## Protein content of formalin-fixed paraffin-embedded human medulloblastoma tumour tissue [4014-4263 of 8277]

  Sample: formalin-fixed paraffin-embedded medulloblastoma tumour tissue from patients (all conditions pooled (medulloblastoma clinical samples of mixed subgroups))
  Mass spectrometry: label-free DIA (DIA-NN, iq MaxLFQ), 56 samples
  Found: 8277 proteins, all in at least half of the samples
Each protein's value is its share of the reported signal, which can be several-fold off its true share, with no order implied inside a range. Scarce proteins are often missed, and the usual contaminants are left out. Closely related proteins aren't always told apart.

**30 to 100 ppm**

| gene | name |
| --- | --- |
| CLEC11A | C-type lectin domain family 11 member A |
| COMMD5 | COMM domain-containing protein 5 |
| GGCT | Gamma-glutamylcyclotransferase |
| GSTZ1 | Maleylacetoacetate isomerase |
| HMBOX1 | Homeobox-containing protein 1 |
| IDUA | Alpha-L-iduronidase |
| MAP2K7 | Dual specificity mitogen-activated protein kinase kinase 7 |
| MAP4K5 | Mitogen-activated protein kinase kinase kinase kinase 5 |
| MAPK9 | Mitogen-activated protein kinase 9 |
| MPLKIP | M-phase-specific PLK1-interacting protein |
| NADSYN1 | Glutamine-dependent NAD(+) synthetase |
| NECTIN2 | Nectin-2 |
| NOSIP | Nitric oxide synthase-interacting protein |
| NRP1 | Neuropilin-1 |
| PDZD11 | PDZ domain-containing protein 11 |
| PGS1 | CDP-diacylglycerol--glycerol-3-phosphate 3-phosphatidyltransferase, mitochondrial |
| PIGK | GPI-anchor transamidase |
| POGLUT3 | Protein O-glucosyltransferase 3 |
| PPIF | Peptidyl-prolyl cis-trans isomerase F, mitochondrial |
| QSOX1 | Sulfhydryl oxidase 1 |
| RASAL2 | Ras GTPase-activating protein nGAP |
| SMARCD2 | SWI/SNF-related matrix-associated actin-dependent regulator of chromatin subfamily D member 2 |
| SMG1 | Serine/threonine-protein kinase SMG1 |
| STEAP3 | Metalloreductase STEAP3 |
| TANC1 | Protein TANC1 |
| TAP1 | Antigen peptide transporter 1 |
| TNS2 | Tensin-2 |
| TSPYL4 | Testis-specific Y-encoded-like protein 4 |
| ZEB2 | Zinc finger E-box-binding homeobox 2 |
| ZHX2 | Zinc fingers and homeoboxes protein 2 |

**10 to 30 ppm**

| gene | protein name |
| --- | --- |
| AAR2 | Protein AAR2 homolog |
| AASS | Alpha-aminoadipic semialdehyde synthase, mitochondrial |
| ABCB8 | Mitochondrial potassium channel ATP-binding subunit |
| ACAA1 | 3-ketoacyl-CoA thiolase, peroxisomal |
| ACBD3 | Golgi resident protein GCP60 |
| ACBD6 | Acyl-CoA-binding domain-containing protein 6 |
| ACSS2 | Acetyl-coenzyme A synthetase, cytoplasmic |
| ACTR1B | Beta-centractin |
| AGA | N(4)-(beta-N-acetylglucosaminyl)-L-asparaginase |
| AGPAT4 | 1-acyl-sn-glycerol-3-phosphate acyltransferase delta |
| AGPS | Alkyldihydroxyacetonephosphate synthase, peroxisomal |
| AKR1C2 | Aldo-keto reductase family 1 member C2 |
| ANKS1A | Ankyrin repeat and SAM domain-containing protein 1A |
| ANO6 | Anoctamin-6 |
| ANO8 | Anoctamin-8 |
| ANXA3 | Annexin A3 |
| APIP | Methylthioribulose-1-phosphate dehydratase |
| APLP1 | Amyloid beta precursor like protein 1 |
| ARFIP2 | Arfaptin-2 |
| ARHGAP21 | Rho GTPase-activating protein 21 |
| ARMCX2 | Armadillo repeat-containing X-linked protein 2 |
| ASAP1 | Arf-GAP with SH3 domain, ANK repeat and PH domain-containing protein 1 |
| ATG2B | Autophagy-related protein 2 homolog B |
| ATP2B2 | Plasma membrane calcium-transporting ATPase 2 |
| ATP6V1G2 | V-type proton ATPase subunit G 2 |
| AUP1 | Lipid droplet-regulating VLDL assembly factor AUP1 |
| BLOC1S1 | Biogenesis of lysosome-related organelles complex 1 subunit 1 |
| BLOC1S3 | Biogenesis of lysosome-related organelles complex 1 subunit 3 |
| BNIP1 | Vesicle transport protein SEC20 |
| BORCS6 | BLOC-1-related complex subunit 6 |
| BRD2 | Bromodomain-containing protein 2 |
| BSCL2 | Seipin |
| BST1 | ADP-ribosyl cyclase/cyclic ADP-ribose hydrolase 2 |
| CAMK4 | Calcium/calmodulin-dependent protein kinase type IV |
| CAMKK1 | Calcium/calmodulin-dependent protein kinase kinase 1 |
| CAMP | Cathelicidin antimicrobial peptide |
| CASKIN2 | Caskin-2 |
| CBR4 | 3-oxoacyl-[acyl-carrier-protein] reductase |
| CCDC51 | Mitochondrial potassium channel |
| CCNY | Cyclin-Y |
| CD2AP | CD2-associated protein |
| CDK2 | Cyclin-dependent kinase 2 |
| CDK7 | Cyclin-dependent kinase 7 |
| CENPB | Major centromere autoantigen B |
| CEP135 | Centrosomal protein of 135 kDa |
| CFAP410 | Cilia- and flagella-associated protein 410 |
| CFI | Complement factor I |
| CHD8 | Chromodomain-helicase-DNA-binding protein 8 |
| CHDH | Choline dehydrogenase, mitochondrial |
| CIAO2A | Cytosolic iron-sulfur assembly component 2A |
| CLCN7 | H(+)/Cl(-) exchange transporter 7 |
| CLPB | Mitochondrial disaggregase |
| COG2 | Conserved oligomeric Golgi complex subunit 2 |
| COIL | Coilin |
| CRABP1 | Cellular retinoic acid-binding protein 1 |
| CREBBP | CREB-binding protein |
| CRTAC1 | Cartilage acidic protein 1 |
| CUTC | Copper homeostasis protein cutC homolog |
| CYGB | Cytoglobin |
| CYRIA | CYFIP-related Rac1 interactor A |
| DDX31 | ATP-dependent DNA helicase DDX31 |
| DDX51 | ATP-dependent RNA helicase DDX51 |
| DDX56 | Probable ATP-dependent RNA helicase DDX56 |
| DHRS11 | Dehydrogenase/reductase SDR family member 11 |
| DNAJB4 | DnaJ homolog subfamily B member 4 |
| DPYS | Dihydropyrimidinase |
| DYNC2H1 | Cytoplasmic dynein 2 heavy chain 1 |
| EGLN1 | Egl nine homolog 1 |
| EHD3 | EH domain-containing protein 3 |
| EIF4EBP1 | Eukaryotic translation initiation factor 4E-binding protein 1 |
| EMC2 | ER membrane protein complex subunit 2 |
| ENSA | Alpha-endosulfine |
| EP300 | Histone acetyltransferase p300 |
| FADS2 | Acyl-CoA 6-desaturase |
| FGD4 | FYVE, RhoGEF and PH domain-containing protein 4 |
| FIS1 | Mitochondrial fission 1 protein |
| GFM2 | Ribosome-releasing factor 2, mitochondrial |
| GINS3 | DNA replication complex GINS protein PSF3 |
| GIPC1 | PDZ domain-containing protein GIPC1 |
| GNB1L | Guanine nucleotide-binding protein subunit beta-like protein 1 |
| GOSR1 | Golgi SNAP receptor complex member 1 |
| GPALPP1 | GPALPP motifs-containing protein 1 |
| GRIA2 | Glutamate receptor 2 |
| GRM2 | Metabotropic glutamate receptor 2 |
| GTF2E1 | General transcription factor IIE subunit 1 |
| HACE1 | E3 ubiquitin-protein ligase HACE1 |
| HS6ST1 | Heparan-sulfate 6-O-sulfotransferase 1 |
| HSD17B11 | Estradiol 17-beta-dehydrogenase 11 |
| HSPA12B | Heat shock 70 kDa protein 12B |
| IKBIP | Inhibitor of nuclear factor kappa-B kinase-interacting protein |
| IPO13 | Importin-13 |
| IQSEC1 | IQ motif and SEC7 domain-containing protein 1 |
| ISLR2 | Immunoglobulin superfamily containing leucine-rich repeat protein 2 |
| ISY1 | Pre-mRNA-splicing factor ISY1 homolog |
| ITGA7 | Integrin alpha-7 |
| ITGAM | Integrin alpha-M |
| ITPR3 | Inositol 1,4,5-trisphosphate-gated calcium channel ITPR3 |
| KDM1B | Lysine-specific histone demethylase 2 |
| KIAA1191 | Putative monooxygenase p33MONOX |
| KPNA1 | Importin subunit alpha-5 |
| L2HGDH | L-2-hydroxyglutarate dehydrogenase, mitochondrial |
| LAMA1 | Laminin subunit alpha-1 |
| LIMS1 | LIM and senescent cell antigen-like-containing domain protein 1 |
| LNPEP | Leucyl-cystinyl aminopeptidase |
| LSM2 | U6 snRNA-associated Sm-like protein LSm2 |
| MAGED1 | Melanoma-associated antigen D1 |
| MAGI1 | Membrane-associated guanylate kinase, WW and PDZ domain-containing protein 1 |
| MANF | Mesencephalic astrocyte-derived neurotrophic factor |
| MAPK10 | Mitogen-activated protein kinase 10 |
| MAPK7 | Mitogen-activated protein kinase 7 |
| MBOAT7 | Membrane-bound acylglycerophosphatidylinositol O-acyltransferase MBOAT7 |
| MECR | Enoyl-[acyl-carrier-protein] reductase, mitochondrial |
| MEST | Mesoderm-specific transcript homolog protein |
| MFN1 | Mitofusin-1 |
| MGP | Matrix Gla protein |
| MICAL3 | [F-actin]-monooxygenase MICAL3 |
| MIDEAS | Mitotic deacetylase-associated SANT domain protein |
| MINPP1 | Multiple inositol polyphosphate phosphatase 1 |
| MRPL46 | Large ribosomal subunit protein mL46 |
| MRPL53 | Large ribosomal subunit protein mL53 |
| MRPS5 | Small ribosomal subunit protein uS5m |
| MRPS6 | Small ribosomal subunit protein bS6m |
| MSANTD2 | Myb/SANT-like DNA-binding domain-containing protein 2 |
| MSRA | Mitochondrial peptide methionine sulfoxide reductase |
| MTSS2 | Protein MTSS 2 |
| MYO1D | Unconventional myosin-Id |
| NCALD | Neurocalcin-delta |
| NCAPG2 | Condensin-2 complex subunit G2 |
| NCAPH | Condensin complex subunit 2 |
| NCKIPSD | NCK-interacting protein with SH3 domain |
| NDC1 | Nucleoporin NDC1 |
| NEGR1 | Neuronal growth regulator 1 |
| NEIL2 | Endonuclease 8-like 2 |
| NF2 | Merlin |
| NKIRAS2 | NF-kappa-B inhibitor-interacting Ras-like protein 2 |
| NMRAL1 | NmrA-like family domain-containing protein 1 |
| NR2C2AP | Nuclear receptor 2C2-associated protein |
| NUB1 | NEDD8 ultimate buster 1 |
| OPHN1 | Oligophrenin-1 |
| OSBPL1A | Oxysterol-binding protein-related protein 1 |
| OTUD4 | OTU domain-containing protein 4 |
| OTULIN | Ubiquitin thioesterase otulin |
| PALD1 | Paladin |
| PARP2 | Poly [ADP-ribose] polymerase 2 |
| PARS2 | Probable proline--tRNA ligase, mitochondrial |
| PCF11 | Pre-mRNA cleavage complex 2 protein Pcf11 |
| PCP4 | Calmodulin regulator protein PCP4 |
| PEX14 | Peroxisomal membrane protein PEX14 |
| PFKFB2 | 6-phosphofructo-2-kinase/fructose-2,6-bisphosphatase 2 |
| PHRF1 | PHD and RING finger domain-containing protein 1 |
| PITPNM1 | Membrane-associated phosphatidylinositol transfer protein 1 |
| PLEKHF2 | Pleckstrin homology domain-containing family F member 2 |
| PLEKHO2 | Pleckstrin homology domain-containing family O member 2 |
| PNO1 | RNA-binding protein PNO1 |
| POLG2 | DNA polymerase subunit gamma-2 |
| PTGIS | Prostacyclin synthase |
| PXK | PX domain-containing protein kinase-like protein |
| RAB30 | Ras-related protein Rab-30 |
| RAB33B | Ras-related protein Rab-33B |
| RABEP2 | Rab GTPase-binding effector protein 2 |
| RAF1 | RAF proto-oncogene serine/threonine-protein kinase |
| RBBP6 | E3 ubiquitin-protein ligase RBBP6 |
| RBP4 | Retinol-binding protein 4 |
| RGN | Regucalcin |
| RIPOR1 | Rho family-interacting cell polarization regulator 1 |
| RMND1 | Required for meiotic nuclear division protein 1 homolog |
| RRM2 | Ribonucleoside-diphosphate reductase subunit M2 |
| RRP1 | Ribosomal RNA processing protein 1 homolog A |
| RRP15 | RRP15-like protein |
| RRP8 | Ribosomal RNA-processing protein 8 |
| RUSF1 | RUS family member 1 |
| RWDD4 | RWD domain-containing protein 4 |
| SAAL1 | Protein SAAL1 |
| SAP30L | Histone deacetylase complex subunit SAP30L |
| SAR1B | Small COPII coat GTPase SAR1B |
| SBF2 | Myotubularin-related protein 13 |
| SCLY | Selenocysteine lyase |
| SCRN3 | Secernin-3 |
| SERPINA6 | Corticosteroid-binding globulin |
| SH3GL3 | Endophilin-A3 |
| SHTN1 | Shootin-1 |
| SLC30A9 | Proton-coupled zinc antiporter SLC30A9, mitochondrial |
| SMUG1 | Single-strand selective monofunctional uracil DNA glycosylase |
| SNX17 | Sorting nexin-17 |
| SPAST | Spastin |
| SPOUT1 | 28S rRNA (uridine-N(3))-methyltransferase |
| STAT5A | Signal transducer and activator of transcription 5A |
| STAT5B | Signal transducer and activator of transcription 5B |
| STK39 | STE20/SPS1-related proline-alanine-rich protein kinase |
| STK4 | Serine/threonine-protein kinase 4 |
| STX4 | Syntaxin-4 |
| SWAP70 | Switch-associated protein 70 |
| SYT1 | Synaptotagmin-1 |
| TAF6L | TAF6-like RNA polymerase II p300/CBP-associated factor-associated factor 65 kDa subunit 6L |
| TBC1D23 | TBC1 domain family member 23 |
| TBC1D5 | TBC1 domain family member 5 |
| TIMM50 | Mitochondrial import inner membrane translocase subunit TIM50 |
| TIMM9 | Mitochondrial import inner membrane translocase subunit Tim9 |
| TIMMDC1 | Complex I assembly factor TIMMDC1, mitochondrial |
| TOM1L2 | TOM1-like protein 2 |
| TOR1A | Torsin-1A |
| TRAPPC8 | Trafficking protein particle complex subunit 8 |
| TRMT2A | tRNA (uracil-5-)-methyltransferase homolog A |
| TRMT5 | tRNA (guanine(37)-N(1))-methyltransferase |
| TSEN34 | tRNA-splicing endonuclease subunit Sen34 |
| TTF2 | Transcription termination factor 2 |
| UBE2A | Ubiquitin-conjugating enzyme E2 A |
| UBXN4 | UBX domain-containing protein 4 |
| UNCX | Homeobox protein unc-4 homolog |
| VAMP7 | Vesicle-associated membrane protein 7 |
| VPS13A | Intermembrane lipid transfer protein VPS13A |
| VPS37B | Vacuolar protein sorting-associated protein 37B |
| VWA5A | von Willebrand factor A domain-containing protein 5A |
| XPO4 | Exportin-4 |
| YTHDC2 | 3'-5' RNA helicase YTHDC2 |
| ZC3H7B | Zinc finger CCCH domain-containing protein 7B |
| ZC3HC1 | Zinc finger C3HC-type protein 1 |
| ZFAND1 | AN1-type zinc finger protein 1 |
| ZMYND11 | Zinc finger MYND domain-containing protein 11 |
| ZNF622 | Cytoplasmic 60S subunit biogenesis factor ZNF622 |